# Ube2h (Ubiquitin-conjugating enzyme E2 H) in Rattus norvegicus

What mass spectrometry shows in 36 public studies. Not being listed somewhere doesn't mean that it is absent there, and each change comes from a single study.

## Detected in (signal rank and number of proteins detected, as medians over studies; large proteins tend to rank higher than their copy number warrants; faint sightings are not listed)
PC12 cells — no. 1300 of 3900 (1 study)
cardiomyocytes — no. 1400 of 4200 (2 studies, 1300 to 1500)
NR8383 cells — no. 1800 of 6000 (1 study)
INS-1E cells — no. 2600 of 10000 (1 study)
cardiac fibroblasts — no. 1400 of 2800 (1 study)
lung — no. 2800 of 7600 (2 studies, 2000 to 3500)
kidney tubules — no. 2400 of 5900 (1 study)
RCS cells — no. 1900 of 3400 (1 study)
astrocytes — no. 2000 of 3700 (1 study)
thymus — no. 2000 of 3800 (1 study)
bone marrow mesenchymal stromal cells — no. 2800 of 7300 (1 study)
submandibular gland — no. 2300 of 4700 (1 study)
R28 cells — no. 2200 of 4200 (1 study)
heart left ventricle — no. 2000 of 3400 (1 study)
liver — no. 2700 of 5900 (2 studies, 2400 to 2900)
oligodendrocyte precursor cells — no. 2100 of 3400 (1 study)
cultured neuronal cells — no. 2900 of 6300 (1 study)
frontal cortex — no. 3000 of 5800 (2 studies, 2400 to 3600)
hippocampus — no. 2900 of 5200 (4 studies, 2000 to 3800)
heart — no. 2900 of 5500 (4 studies, 2700 to 3700)
left atrium — no. 3000 of 5600 (1 study)
INS-1 cells — no. 2900 of 5000 (1 study)
right atrium — no. 3200 of 5700 (1 study)
left ventricle — no. 3100 of 5400 (1 study)
right ventricle — no. 3100 of 5300 (1 study)
testis — no. 2800 of 4400 (2 studies, 1800 to 3900)
kidney — no. 3800 of 7600 (2 studies, 3700 to 3900)
spinal cord — no. 3600 of 6900 (2 studies, 2700 to 4600)
neurointermediate lobe of pituitary — no. 4100 of 7800 (1 study)
primitive heart tube — no. 4200 of 7100 (1 study)
heart primordium — no. 4500 of 7200 (1 study)
glomerulus — no. 4100 of 6200 (1 study)

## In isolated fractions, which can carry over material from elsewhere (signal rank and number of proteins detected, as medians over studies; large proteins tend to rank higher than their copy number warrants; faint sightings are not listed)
INS-1E cells, cytoplasm — no. 1000 of 6800 (1 study)

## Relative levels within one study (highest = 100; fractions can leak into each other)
fractions of INS-1E cells: cytoplasm 100, whole 32, nucleus 3, membranes 1

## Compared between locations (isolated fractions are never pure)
Rattus norvegicus INS-1E cells; cytoplasm vs total lysate: 2.4-fold higher (n=3)
Rattus norvegicus INS-1E cells; membrane fraction vs total lysate: 27-fold lower (n=3)
Rattus norvegicus INS-1E cells; nucleus vs total lysate: 11-fold lower (n=3)